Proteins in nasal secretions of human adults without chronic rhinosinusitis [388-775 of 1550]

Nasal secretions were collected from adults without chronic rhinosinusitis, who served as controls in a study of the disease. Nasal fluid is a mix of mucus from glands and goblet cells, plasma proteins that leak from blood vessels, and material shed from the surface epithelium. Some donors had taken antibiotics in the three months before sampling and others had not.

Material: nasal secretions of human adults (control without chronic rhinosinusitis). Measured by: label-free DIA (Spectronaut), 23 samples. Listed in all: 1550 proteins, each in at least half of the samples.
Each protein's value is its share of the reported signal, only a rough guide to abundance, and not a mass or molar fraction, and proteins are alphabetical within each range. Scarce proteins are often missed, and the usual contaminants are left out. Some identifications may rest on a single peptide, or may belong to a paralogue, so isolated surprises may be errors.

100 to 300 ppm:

| gene | accession |
| --- | --- |
| ADSS2 | P30520 |
| AHCY | P23526 |
| ALDOC | A8MVZ9 |
| ANXA1 | P04083 |
| APCS | P02743 |
| APOC4-APOC2 | K7ER74 |
| APOM | O95445 |
| ARF3/ARF1 | P61204 |
| ARFIP1 | P53367 |
| ARPC4 | P59998 |
| ATAD2 | Q6PL18 |
| BLVRB | P30043 |
| C8G | P07360 |
| C9 | P02748 |
| CA2 | P00918 |
| CAPG | P40121 |
| CAPZA2 | P47755 |
| CD59 | P13987 |
| CKB | P12277 |
| CLEC3B | P05452 |
| CTSZ | Q9UBR2 |
| DDX55 | Q8NHQ9 |
| EIF4A2 | Q14240 |
| EIF6 | P56537 |
| EML5 | Q05BV3 |
| EZR | P15311 |
| FBP1 | P09467 |
| FN1 | P02751 |
| FTH1 | P02794 |
| FUCA1 | P04066 |
| GGCT | O75223 |
| GPX3 | P22352 |
| GSR | P00390 |
| GYG1 | P46976 |
| H1-3 | P16402 |
| H4C1 | P62805 |
| HSP90B1 | P14625 |
| IDE | P14735 |
| IGHV3OR15-7 | A0A075B7D8 |
| IGHV4-39 | P01824 |
| IGKV1OR2-108 | A0A075B7D4 |
| IGLV2-18 | A0A075B6J9 |
| IGLV3-10 | A0A075B6K4 |
| IGLV6-57 | P01721 |
| IMPA1 | P29218 |
| KATNAL2 | Q8IYT4 |
| LAP3 | P28838 |
| LYPD2 | Q6UXB3 |
| MAP4 | E7EVA0 |
| MAPK14 | Q16539 |
| MAT2B | Q9NZL9 |
| MDH2 | P40926 |
| MSLN | Q13421 |
| NAP1L1 | P55209 |
| NPC2 | P61916 |
| NPEPPS | P55786 |
| NUCB1 | Q02818 |
| PLG | P00747 |
| PNPLA8 | Q9NP80 |
| PPA1 | Q15181 |
| PRTN3 | P24158 |
| PSMA4 | P25789 |
| PSMD8 | P48556 |
| PSME2 | Q9UL46 |
| PYCARD | Q9ULZ3 |
| RNASE2 | P10153 |
| RNH1 | P13489 |
| RSPH4A | Q5TD94 |
| SCGB1C2/SCGB1C1 | P0DMR2 |
| SERPINA7 | P05543 |
| SERPINB5 | P36952 |
| SERPINF1 | P36955 |
| SNRPD3 | P62318 |
| ST13 | P50502 |
| TKT | P29401 |
| TPM4 | P67936 |
| TSTD1 | Q8NFU3 |
| TXNDC12 | O95881 |
| UBE2M | P61081 |
| UBE2V1 | Q13404 |
| UBE2V2 | Q15819 |
| UNC79 | Q9P2D8 |
| VIM | P08670 |
| VTA1 | Q9NP79 |

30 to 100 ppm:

| gene | accession |
| --- | --- |
| A2ML1 | A8K2U0 |
| ABHD14B | Q96IU4 |
| ACP1 | P24666 |
| ACTN4 | O43707 |
| ACTR2 | P61160 |
| AGA | P20933 |
| AHCYL2 | Q96HN2 |
| AIF1 | P55008 |
| AK1 | P00568 |
| AK2 | P54819 |
| AKR1B1 | P15121 |
| AKR1B15 | C9JRZ8 |
| AKR1C2 | P52895 |
| AKR7A2 | O43488 |
| ALCAM | Q13740 |
| ALDH9A1 | P49189 |
| ANP32A | P39687 |
| AP1B1 | Q10567 |
| APEH | P13798 |
| APOB | A0A087WTM7 |
| APOC1 | P02654 |
| APOL1 | O14791 |
| APRT | P07741 |
| ARCN1 | P48444 |
| ARHGAP1 | Q07960 |
| ARL3 | P36405 |
| ASL | P04424 |
| ATIC | P31939 |
| ATOX1 | O00244 |
| ATP5F1B | P06576 |
| ATP6V1H | Q9UI12 |
| ATRN | O75882 |
| AZU1 | P20160 |
| BPIFB4 | P59827 |
| BTD | P43251 |
| C16orf46 | Q6P387 |
| C1RL | Q9NZP8 |
| C1S | P09871 |
| C2 | P06681 |
| C7 | P10643 |
| CALU | O43852 |
| CANT1 | Q8WVQ1 |
| CAPN1 | P07384 |
| CAPN2 | P17655 |
| CAPNS1 | P04632 |
| CAPZA1 | P52907 |
| CASP3 | P42574 |
| CAST | P20810 |
| CBR1 | P16152 |
| CBR3 | O75828 |
| CCT3 | P49368 |
| CCT6A | P40227 |
| CCT8 | P50990 |
| CD5L | O43866 |
| CDC42 | P60953 |
| CEACAM5 | P06731 |
| CES1 | P23141 |
| CFH | P08603 |
| CFI | P05156 |
| CHMP4B | Q9H444 |
| CIRBP | D6W5Y5 |
| CLIP2 | Q9UDT6 |
| COMT | P21964 |
| CORO1B | Q9BR76 |
| CPB2 | Q96IY4 |
| CPE | P16870 |
| CPN1 | P15169 |
| CPN2 | P22792 |
| CPPED1 | Q9BRF8 |
| CRYM | Q14894 |
| CST4 | P01036 |
| CTBS | Q01459 |
| CTSS | P25774 |
| CTTN | Q14247 |
| CYB5R2 | Q6BCY4 |
| CYRIB | Q9NUQ9 |
| DBNL | Q9UJU6 |
| DDAH1 | O94760 |
| DDAH2 | O95865 |
| DNPH1 | O43598 |
| DPP7 | Q9UHL4 |
| DPY30 | Q9C005 |
| DSTN | P60981 |
| ECM1 | Q16610 |
| EEF1B2 | P24534 |
| EEF1D | P29692 |
| EIF4A1 | P60842 |
| EIF4H | Q15056 |
| EIF5A | P63241 |
| EML2 | O95834 |
| ENOPH1 | Q9UHY7 |
| ERH | P84090 |
| ERP29 | P30040 |
| ESD | P10768 |
| ETHE1 | O95571 |
| F12 | P00748 |
| FAM3D | Q96BQ1 |
| FAT3 | Q8TDW7 |
| FBLN1 | P23142 |
| FDCSP | Q8NFU4 |
| FDPS | P14324 |
| FLNA | P21333 |
| FTL | P02792 |
| FUCA2 | Q9BTY2 |
| FUS/TAF15 | P35637 |
| GAA | P10253 |
| GALM | Q96C23 |
| GALNT6 | Q8NCL4 |
| GANAB | Q14697 |
| GCLC | P48506 |
| GDI1 | P31150 |
| GFUS | Q13630 |
| GM2A | P17900 |
| GMFG | O60234 |
| GNAI2 | P04899 |
| GNPDA1 | P46926 |
| GNS | P15586 |
| GOLM1 | Q8NBJ4 |
| GPLD1 | P80108 |
| GRB2 | P62993 |
| GSTM1 | P09488 |
| GSTM2 | P28161 |
| H3C1/H3-3A/H3-4/… | P68431 |
| HEXA | P06865 |
| HINT1 | P49773 |
| HK3 | P52790 |
| HLA-A | P04439 |
| HMGB2 | P26583 |
| HNRNPA1 | P09651 |
| HNRNPAB | Q99729 |
| HNRNPC | P07910 |
| HNRNPF | P52597 |
| HPRT1 | P00492 |
| HS1BP3 | Q53T59 |
| HSPA2 | P54652 |
| HSPA4 | P34932 |
| HSPA4L | O95757 |
| HSPA9 | P38646 |
| HYOU1 | Q9Y4L1 |
| IDO1 | P14902 |
| IFIT3 | O14879 |
| IGFALS | P35858 |
| IGHV1-46 | P01743 |
| IGHV3-49 | A0A087WU91 |
| IGHV3OR16-12 | A0A075B7B8 |
| IGHV4-59 | P01825 |
| IGKV2-30 | P06310 |
| IGKV2D-24 | A0A075B6R9 |
| IGKV2D-28 | P01615 |
| IGKV3D-15 | A0A087WSY6 |
| IGLV7-46 | A0A075B6I9 |
| IL18 | Q14116 |
| IL1RN | P18510 |
| JPT2 | Q9H910 |
| KPNB1 | Q14974 |
| KRT7 | P08729 |
| L3MBTL2 | F8WBL1 |
| LAMP1 | P11279 |
| LAMP2 | P13473 |
| LASP1 | Q14847 |
| LGALS1 | P09382 |
| LGALS7 | P47929 |
| LMAN2 | Q12907 |
| LMNA | P02545 |
| LMNB1 | P20700 |
| LMO7 | E9PMS6 |
| LSM8 | O95777 |
| LSP1 | P33241 |
| LXN | Q9BS40 |
| LYPLA1 | O75608 |
| MAPK1IP1L | Q8NDC0 |
| MAPRE1 | Q15691 |
| MARCKS | P29966 |
| ME1 | P48163 |
| MMP10 | P09238 |
| MNDA | P41218 |
| MTPN | P58546 |
| MUC1 | A0A087WWM1 |
| MUC5AC | P98088 |
| MVP | Q14764 |
| MYG1 | Q9HB07 |
| MYH9 | P35579 |
| MYL12B/MYL12A | O14950 |
| NACA | E9PAV3 |
| NAGA | P17050 |
| NAGK | Q9UJ70 |
| NAPRT | Q6XQN6 |
| NAXE | Q8NCW5 |
| NCF1B/NCF1 | A6NI72 |
| NDRG2 | Q9UN36 |
| NEDD8-MDP1 | E9PL57 |
| NIT2 | Q9NQR4 |
| NPM1 | P06748 |
| NQO1 | P15559 |
| NUDC | Q9Y266 |
| NUDT5 | Q9UKK9 |
| OLFM4 | Q6UX06 |
| OTUB1 | Q96FW1 |
| OXSR1 | O95747 |
| PAM | P19021 |
| PCBD1 | P61457 |
| PCBP1 | Q15365 |
| PDAP1 | Q13442 |
| PDCD6IP | Q8WUM4 |
| PDXK | O00764 |
| PEPD | P12955 |
| PFDN1 | O60925 |
| PGLYRP1 | O75594 |
| PGLYRP2 | Q96PD5 |
| PGM1 | P36871 |
| PGM2 | Q96G03 |
| PHYHD1 | Q5SRE7 |
| PLIN3 | O60664 |
| PNP | P00491 |
| PPIB | P23284 |
| PPL | O60437 |
| PPP1CB | P62140 |
| PPP1R7 | Q15435 |
| PPP2CA | P67775 |
| PPP2R1A | P30153 |
| PRB1 | A0A087X024 |
| PRDX3 | P30048 |
| PREP | P48147 |
| PRKAR2A | P13861 |
| PRKCSH | P14314 |
| PSMA1 | P25786 |
| PSMA3 | P25788 |
| PSMA5 | P28066 |
| PSMA7 | O14818 |
| PSMB1 | P20618 |
| PSMB2 | P49721 |
| PSMB4 | P28070 |
| PSMB9 | P28065 |
| PTMS | P20962 |
| PYGL | P06737 |
| RAB2A | P61019 |
| RAB3D | O95716 |
| RAB5C | P51148 |
| RAC2 | B1AH77 |
| RAD23A | P54725 |
| RANBP1 | P43487 |
| RAP1B | P61224 |
| RBM8A | Q9Y5S9 |
| RBMX | P38159 |
| RCN1 | Q15293 |
| RETN | Q9HD89 |
| RHOA | P61586 |
| RNASET2 | O00584 |
| RPL29 | P47914 |
| RPLP2 | P05387 |
| RPS6KA3 | P51812 |
| RPSA | P08865 |
| RTN4 | Q9NQC3 |
| S100A13 | Q99584 |
| S100A2 | Q5RHS7 |
| SCGB2A1 | O75556 |
| SCIN | Q9Y6U3 |
| SCRN2 | Q96FV2 |
| SELENOP | P49908 |
| SERPINA4 | P29622 |
| SERPINB13 | Q9UIV8 |
| SERPINB2 | P05120 |
| SERPINB8 | P50452 |
| SKP1 | P63208 |
| SOD2 | P04179 |
| SORD | Q00796 |
| SRI | P30626 |
| SSB | P05455 |
| STARD10 | Q9Y365 |
| STMN1 | P16949 |
| STMN2 | Q93045 |
| SUB1 | P53999 |
| SYNCRIP | O60506 |
| TFG | Q92734 |
| TJP2 | Q9UDY2 |
| TP53I3 | Q53FA7 |
| TPD52 | P55327 |
| TPD52L2 | O43399 |
| TPT1 | P13693 |
| TSC22D1 | Q15714 |
| TSN | Q15631 |
| TUBB2A | Q13885 |
| UBE2D3/UBE2D2 | P61077 |
| UBE2I | P63279 |
| UBE2K | P61086 |
| UBE2L3 | P68036 |
| UCHL3 | P15374 |
| UFC1 | Q9Y3C8 |
| UFM1 | P61960 |
| USP5 | P45974 |
| VAMP8 | Q9BV40 |
| VAT1 | Q99536 |
| VCP | P55072 |
| VMO1 | Q7Z5L0 |
| VPS29 | Q9UBQ0 |
| WARS1 | P23381 |
| WASF2 | Q9Y6W5 |
| WFDC3 | Q8IUB2 |
| XRCC5 | P13010 |
| YWHAH | Q04917 |
| YWHAQ | P27348 |
| ZGRF1 | Q86YA3 |
| ZNF398 | Q8TD17 |
| ZNF648 | Q5T619 |